== Homo sapiens HEATR3 (HEAT repeat-containing protein 3) [Q7Z4Q2] (entries 1 to 258 of 516) ==

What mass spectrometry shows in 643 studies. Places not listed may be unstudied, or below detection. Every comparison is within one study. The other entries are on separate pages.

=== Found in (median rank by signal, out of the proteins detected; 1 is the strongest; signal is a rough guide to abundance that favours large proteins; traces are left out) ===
• cultured breast cell line: #1200 of 6900 (1 study)
• LM2 cells: #1200 of 7400 (1 study)
• HEK293T cells (Homo sapiens with Human immunodeficiency virus 2): #410 of 820 (1 study)
• cholangiocytes: #1300 of 7500 (1 study)
• OCI-Ly1 cells: #1300 of 7900 (1 study)
• KM12L4a cells: #1200 of 5600 (1 study)
• NCI-H1568 cells: #1400 of 7200 (1 study)
• HEK293T cells (Homo sapiens with Severe acute respiratory syndrome coronavirus 2): #1200 of 5200 (1 study)
• HEK293 Flp-In cells: #1500 of 8400 (1 study)
• Flp-In 293 cells: #1500 of 7700 (1 study)
• A549 cells (Homo sapiens with Simian adenovirus Y25 with Severe acute respiratory syndrome coronavirus 2): #1400 of 6400 (1 study)
• CHP-212 cells: #760 of 1900 (1 study)
• LP-1 cells: #1600 of 8100 (1 study)
• PSN1 cells: #1700 of 8900 (1 study)
• OPM-2 cells: #1700 of 8100 (1 study)
• MDA-MB-468 cells: #1400 of 5600 (5 studies, 1000 to 1900)
• Panc 10.05 cells: #1400 of 5500 (1 study)
• 293T cells: #1700 of 7600 (1 study)
• SiHa cells (Homo sapiens with Human papillomavirus type 16): #1200 of 3900 (1 study)
• 293T cells (Homo sapiens with Severe acute respiratory syndrome coronavirus 2): #1700 of 7600 (1 study)
• HMC3 cells: #1700 of 8100 (2 studies, 1400 to 2100)
• T24 cells: #1600 of 5700 (3 studies, 520 to 3000)
• C-33 A cells: #770 of 1400 (1 study)
• lymphoma cell lines: #2000 of 9100 (1 study)
• iPSC-derived endothelial cells: #1700 of 6700 (1 study)
• pancreatic cancer cells: #1800 of 7000 (2 studies, 1500 to 2100)
• TIG-3 cells: #1700 of 6700 (1 study)
• DU145 cells: #1700 of 6200 (2 studies, 1500 to 1900)
• THP-1 macrophages (Homo sapiens with Vaccinia virus): #1800 of 7200 (1 study)
• Huh7 cells (Homo sapiens with Severe acute respiratory syndrome coronavirus 2): #1900 of 7600 (1 study)
• HL-60 cells: #1700 of 5700 (3 studies, 1700 to 2600)
• NALM-6 cells: #2000 of 8100 (1 study)
• RC-K8 cells: #2000 of 7800 (1 study)
• Calu-3 cells (Homo sapiens with Severe acute respiratory syndrome coronavirus 2): #2000 of 7400 (3 studies, 2000 to 3300)
• A673 cells: #1800 of 5900 (2 studies, 1300 to 2300)
• U1 cells (Homo sapiens with Human immunodeficiency virus 1): #1900 of 6400 (1 study)
• THP-1 cells (Homo sapiens with Semliki Forest virus): #1600 of 4900 (1 study)
• Hep3B2.1-7 cells: #1900 of 6600 (1 study)
• SNU-C5 cells (Homo sapiens with Escherichia coli): #2200 of 9100 (1 study)
• T-REx-293 cells: #2000 of 7100 (2 studies, 1700 to 2200)
• RPMI-8226 cells: #1700 of 4900 (3 studies, 720 to 2300)
• dermal microvascular endothelial cells: #2000 of 6700 (2 studies, 1700 to 2200)
• KM12 cells: #1800 of 5500 (2 studies, 1600 to 2000)
• glioma stem cells: #2200 of 8500 (2 studies, 1900 to 2600)
• HEK293T cells: #1800 of 5500 (42 studies, middle half 1400 to 2200)
• SaOS-2 cells: #1800 of 5400 (2 studies, 1200 to 2400)
• HUVEC-CS cells: #1900 of 5900 (1 study)
• cultured cancer cells: #2300 of 8300 (1 study)
• MIA PaCa-2 cells: #1900 of 6100 (9 studies, middle half 1400 to 2100)
• MDA-MB-231-LM2 cells: #1900 of 5600 (1 study)
• MEL202 R625G-DEG cells: #2200 of 7900 (1 study)
• H1792 cells: #1300 of 2900 (1 study)
• pluripotent stem cells: #1900 of 5600 (1 study)
• HaCaT cells (Homo sapiens with Human alphaherpesvirus 1): #2000 of 5800 (1 study)
• SNU-C5 cells: #2300 of 8000 (1 study)
• SEM cells: #2300 of 8100 (1 study)
• DAOY cells: #2000 of 5900 (2 studies, 1800 to 2200)
• SNU-423 cells: #2200 of 6600 (1 study)
• AML cells: #2100 of 6200 (2 studies, 1600 to 2600)
• EGI-1 cells: #2000 of 5800 (1 study)
• iPSC-derived macrophages: #2300 of 7200 (2 studies, 2100 to 2500)
• A549-ACE2 cells: #1900 of 5100 (1 study)
• THP-1 cells: #2100 of 5900 (12 studies, middle half 1700 to 2600)
• KMS-34 cells: #1800 of 4700 (1 study)
• KG-1 cells: #2100 of 6000 (1 study)
• H441 cells: #2400 of 7700 (2 studies, 2100 to 2700)
• HEK293 cells: #2200 of 6700 (38 studies, middle half 1900 to 2700)
• epithelial cells: #1500 of 2900 (1 study)
• OE33 cells: #2000 of 5500 (1 study)
• Ishikawa cells: #2000 of 5400 (2 studies, 2000 to 2100)
• AC16 cells: #2200 of 6500 (2 studies, 1600 to 2800)
• TEX cells: #2300 of 6800 (1 study)
• ovarian clear cell carcinoma cells: #2200 of 6100 (1 study)
• SUM159PT cells: #2100 of 5600 (5 studies, 1000 to 2600)
• PL-21 cells: #2100 of 5700 (1 study)
• NB1 cells: #2600 of 8300 (2 studies, 2100 to 3000)
• BT-474 cells: #2200 of 6100 (3 studies, 1300 to 2800)
• OV81.2 cells: #2400 of 7200 (1 study)
• U937 cells: #2100 of 5400 (6 studies, 1400 to 2400)
• KM12C cells: #2300 of 6800 (1 study)
• placenta barrier model: #2400 of 7000 (1 study)
• U251 cells: #2300 of 6600 (2 studies, 2200 to 2500)
• H460 cells: #2300 of 6500 (1 study)
• KM12SM cells: #2300 of 6700 (1 study)
• HCCLM3 cells: #2200 of 5800 (1 study)
• SW620 cells: #2400 of 6700 (4 studies, 2000 to 2600)
• Ramos cells: #2200 of 5500 (4 studies, 2100 to 2400)
• liver sinusoidal endothelial cells: #2400 of 6800 (1 study)
• MRC-5 cells (Homo sapiens with Simian adenovirus Y25 with Severe acute respiratory syndrome coronavirus 2): #2200 of 5900 (1 study)
• SCC13 cells: #1900 of 4400 (1 study)
• NB4 cells: #2300 of 6000 (1 study)
• MRC-5 cells: #2000 of 4700 (2 studies, 1600 to 2500)
• 22Rv1 cells: #2200 of 5600 (6 studies, 1100 to 3300)
• glioblastoma cells: #2500 of 7200 (3 studies, 2200 to 3600)
• Calu-3 cells: #2600 of 7400 (2 studies, 1900 to 3200)
• OCI-AML5 cells: #2300 of 5900 (1 study)
• Huh7 cells (Homo sapiens with SARS coronavirus): #2400 of 6500 (1 study)
• OVCAR-8 cells: #2400 of 6300 (2 studies, 2300 to 2600)
• iPSC-derived neurons: #2700 of 8100 (3 studies, 2600 to 4400)
• HAP1 cells: #2600 of 7100 (11 studies, middle half 2400 to 3300)
• HMy2.C1R cells: #2700 of 7700 (1 study)
• A1847 cells: #2000 of 4400 (1 study)
• SW480 and SW620 cells: #1900 of 3700 (1 study)
• umbilical vein endothelial cells: #2400 of 5900 (2 studies, 1700 to 3100)
• colorectal adenoma: #2500 of 6300 (2 studies, 2300 to 2600)
• QBI-293 cells: #2600 of 7000 (1 study)
• hepatic stellate cells: #2500 of 6400 (1 study)
• A2780 cells: #2700 of 7300 (3 studies, 1700 to 3200)
• fibroblasts (Homo sapiens with Murine respirovirus): #2700 of 7300 (1 study)
• SW1990 cells: #2600 of 7000 (1 study)
• BT-20 cells: #2400 of 6000 (2 studies, 2100 to 2800)
• prostate tumor orthograft (Homo sapiens with Mus musculus): #1700 of 3000 (1 study)
• KBM-7 cells: #2700 of 7500 (1 study)
• RS4;11 cells: #2400 of 5800 (1 study)
• NCI-H2030 cells: #2400 of 5600 (2 studies, 1900 to 2800)
• prostate cancer cells: #2900 of 8400 (2 studies, 2200 to 3700)
• Huh7 cells: #2700 of 7400 (9 studies, middle half 2100 to 3100)
• MOLM-13 cells: #2800 of 7600 (2 studies, 2700 to 2900)
• GP2d cells: #2500 of 6200 (1 study)
• HaCaT cells: #2900 of 8400 (3 studies, 2000 to 3400)
• Mono-Mac-6 cells: #2500 of 6000 (1 study)
• A549 cells (Homo sapiens with Human adenovirus C serotype 5): #2400 of 5600 (1 study)
• Kasumi-1 cells: #2200 of 4500 (3 studies, 1700 to 2600)
• induced pluripotent stem cells: #2800 of 7800 (12 studies, middle half 2300 to 3100)
• osteosarcoma cells: #2700 of 7100 (1 study)
• Jurkat cells: #2600 of 6500 (13 studies, middle half 2100 to 3300)
• cancer cell lines: #2700 of 6900 (2 studies, 1700 to 3700)
• SKM-1 cells: #2500 of 6000 (1 study)
• SCC-25 cells: #1800 of 3300 (1 study)
• Caco-2 cells: #2500 of 6000 (4 studies, 1200 to 3400)
• Flp-In T-REx 293 cells: #3000 of 8300 (1 study)
• Huh7 xenograft tumor (Homo sapiens with Mus musculus): #2200 of 4400 (1 study)
• urothelial cells (Homo sapiens with BK polyomavirus): #2800 of 7500 (1 study)
• UM-UC-3 cells: #2100 of 4100 (2 studies, 1900 to 2300)
• NCI-H1975 cells: #2900 of 7900 (1 study)
• HCC1937 cells: #2100 of 4100 (1 study)
• neural stem cells: #3000 of 8400 (2 studies, 2800 to 3300)
• urothelial cells: #2900 of 7500 (1 study)
• A-498 cells: #2900 of 7400 (1 study)
• SK-BR-3 cells: #2500 of 5700 (2 studies, 1100 to 4000)
• JJN-3 cells: #3100 of 8400 (1 study)
• HEK293A cells: #2200 of 4400 (1 study)
• MNT-1 cells: #2500 of 5800 (2 studies, 1800 to 3200)
• MCF10A cells: #2800 of 7200 (5 studies, 1500 to 3600)
• IMR-90 cells: #2900 of 7500 (1 study)
• MEG-01 cells: #2900 of 7300 (2 studies, 2100 to 3600)
• low-grade serous ovarian cancer cells: #2000 of 3400 (1 study)
• Ewing sarcoma xenograft tumors (Homo sapiens with Mus musculus): #2500 of 5600 (1 study)
• HEL92.1.7 cells: #2600 of 5800 (1 study)
• CD8+ T cells: #1800 of 2900 (1 study)
• PLB-985 cells: #2600 of 5900 (1 study)
• U-87 MG cells: #3000 of 7900 (2 studies, 2700 to 3400)
• Huh1 cells: #2600 of 5900 (2 studies, 2500 to 2700)
• T-ALL cells: #3000 of 7500 (1 study)
• LS180 cells: #3600 of 11000 (1 study)
• bone marrow mesenchymal stem cells: #2900 of 7100 (1 study)
• HFFF-TERT fibroblasts: #2900 of 6900 (2 studies)
• HT-1080 cells: #3200 of 8200 (3 studies, 2600 to 3500)
• MV4-11 cells: #2800 of 6300 (6 studies, 2400 to 3400)
• HFFF-TERT fibroblasts (Homo sapiens with Vaccinia virus): #2900 of 6900 (2 studies)
• ACH-3P cells: #1800 of 2600 (1 study)
• giant cell tumor of bone cells: #2900 of 7000 (1 study)
• dermal fibroblasts: #2800 of 6200 (4 studies, 2300 to 3700)
• HFF-1 cells: #3000 of 7200 (2 studies, 2900 to 3000)
• A549 cells (Homo sapiens with Influenza A virus): #3300 of 8600 (3 studies, 2600 to 3700)
• T47D cells: #2700 of 5700 (2 studies, 2000 to 3400)
• JeKo-1 cells: #2600 of 5500 (1 study)
• embryoid bodies: #3000 of 7200 (1 study)
• MM6 cells: #2700 of 5900 (1 study)
• EOL-1 cells: #2700 of 5900 (1 study)
• WaGa cells (Homo sapiens with Merkel cell polyomavirus): #2300 of 4200 (1 study)
• MM.1S cells: #2800 of 6400 (6 studies, 2000 to 3600)
• THP-1 macrophages: #2700 of 5500 (6 studies, 1800 to 3000)
• SK-MEL-28 cells: #3700 of 11000 (1 study)
• MO3.13 cells: #2000 of 3200 (1 study)
• LS1034 cells: #3200 of 7900 (1 study)
• iPSC-derived microglia: #2900 of 6700 (2 studies, 2500 to 3300)
• KYSE-270 cells: #3300 of 8300 (1 study)
• KG-1a cells: #2800 of 6000 (1 study)
• K562 cells: #2900 of 6500 (18 studies, middle half 2200 to 3400)
• HepG2 cells: #3100 of 7400 (14 studies, middle half 2700 to 4000)
• DLD-1 cells: #3200 of 7800 (4 studies, 2600 to 4100)
• cervical squamous cell carcinoma cells: #2900 of 6300 (1 study)
• HUVEC: #3100 of 7500 (4 studies, 2600 to 3500)
• RD cells: #3200 of 7700 (2 studies, 2900 to 3500)
• ALL-SIL cells: #2100 of 3300 (1 study)
• embryonic stem cells: #3100 of 7200 (5 studies, 2600 to 3300)
• OECM-1 cells: #3000 of 6700 (1 study)
• Huh7 cells (Homo sapiens with MERS coronavirus): #3000 of 6900 (1 study)
• MD55A3 cells: #3200 of 7700 (1 study)
• colorectal cancer organoids: #2900 of 6300 (2 studies, 2800 to 3000)
• nasal mucosa: #2300 of 4000 (1 study)
• A549 cells: #3100 of 7100 (20 studies, middle half 2400 to 3700)
• cancer-associated fibroblasts: #3000 of 6700 (2 studies, 2600 to 3400)
• HFFF-TERT fibroblasts (Homo sapiens with human cytomegalovirus): #2800 of 5800 (1 study)
• PC-3 cells: #3200 of 7500 (4 studies, 2500 to 4800)
• 1BR3-hTERT cells: #3200 of 7400 (1 study)
• OCI-AML3 cells: #2400 of 4300 (3 studies, 2400 to 2600)
• skin fibroblasts: #3200 of 7300 (2 studies, 2400 to 3900)
• SW1463 cells: #3500 of 8600 (1 study)
• pancreas: #3000 of 6200 (1 study)
• T cells: #2500 of 4400 (1 study)
• skin: #2600 of 5000 (2 studies, 2600 to 2700)
• colon cancer cells: #2900 of 6100 (1 study)
• LM3 cells: #2700 of 5300 (1 study)
• JSQ-3 cells: #2100 of 3300 (1 study)
• MelJuSo cells: #3100 of 6700 (1 study)
• HK-2 cells (Homo sapiens with Severe acute respiratory syndrome coronavirus 2): #2500 of 4300 (1 study)
• SU.86.86 cells: #3400 of 7900 (1 study)
• hESC-derived organoids: #3200 of 7200 (1 study)
• MKL-1 cells (Homo sapiens with Merkel cell polyomavirus): #2400 of 3900 (1 study)
• A375R cells: #2900 of 5600 (1 study)
• hTERT RPE-1 cells: #3400 of 7800 (2 studies, 3300 to 3400)
• P12-ICHIKAWA cells: #2200 of 3300 (1 study)
• BLM cells: #3400 of 7700 (1 study)
• iPSC-derived neuronal cells: #3300 of 7600 (1 study)
• lung microvascular endothelial cells: #2600 of 4600 (1 study)
• colon organoids: #2800 of 5400 (2 studies, 2300 to 3400)
• 143B cells: #2600 of 4500 (1 study)
• HFFF-TERT fibroblasts (Homo sapiens with Human betaherpesvirus 5): #3200 of 7000 (2 studies, 3000 to 3500)
• mesangial cells: #3200 of 6800 (1 study)
• patient-derived tumoroids: #3100 of 6600 (1 study)
• BxPC-3 cells: #2300 of 3400 (2 studies, 2200 to 2300)
• Expi293F cells: #2300 of 3400 (1 study)
• fibroblasts: #3300 of 7000 (4 studies, 2700 to 4200)
• naive pluripotent stem cells: #2600 of 4300 (1 study)
• OVCAR-3 cells: #3600 of 8700 (2 studies, 2700 to 4600)
• lentoid bodies: #3600 of 8700 (1 study)
• lung: #3700 of 8800 (3 studies, 3000 to 4900)
• HT-29 cells: #3600 of 8300 (4 studies, 2700 to 3900)
• SQ20B cells: #2200 of 3200 (1 study)
• enteroids: #3100 of 6300 (1 study)
• kidney tubular epithelial cells: #3800 of 9200 (1 study)
• RKO cells: #3000 of 5600 (8 studies, middle half 2500 to 3400)
• aortic endothelial cells: #3700 of 8600 (1 study)
• induced neurons: #3500 of 7600 (3 studies, 3000 to 3900)
• hepatocytes: #2900 of 5200 (1 study)
• endothelial colony forming cells: #3700 of 8300 (1 study)
• AsPC-1 cells: #3300 of 6700 (1 study)
• renal proximal tubular epithelial cells (Homo sapiens with BK polyomavirus): #3500 of 7500 (1 study)
• granulosa cells: #2900 of 5200 (2 studies)
• SET-2 cells: #3100 of 5900 (1 study)
• mammary epithelial and breast cancer cell lines: #2700 of 4300 (1 study)
• osteoblasts: #3400 of 7100 (1 study)
• A549-hACE2 cells (Homo sapiens with Severe acute respiratory syndrome coronavirus 2): #3300 of 6700 (1 study)
• MDA-MB-231 cells: #3200 of 5900 (18 studies, middle half 1800 to 3500)
• H4 neuroglioma cells: #2400 of 3500 (1 study)
• gastric cancer cell lines: #3600 of 7500 (1 study)
• HFF-1 cells (Homo sapiens with Human betaherpesvirus 5): #2900 of 5100 (1 study)
• 1321N1 cells: #4300 of 11000 (1 study)
• SK-MEL-147 cells: #3700 of 8000 (1 study)
• microglia: #3500 of 7200 (1 study)
• iPSC-derived midbrain progenitor cells: #3400 of 6700 (1 study)
• renal proximal tubular epithelial cells: #3600 of 7500 (1 study)
• ARPE-19 cells: #3800 of 8300 (1 study)
• MDA-MB-415 cells: #2600 of 4000 (1 study)
• VL-17A cells: #3200 of 6100 (1 study)
• colorectal tumor: #3700 of 8000 (2 studies, 2900 to 4600)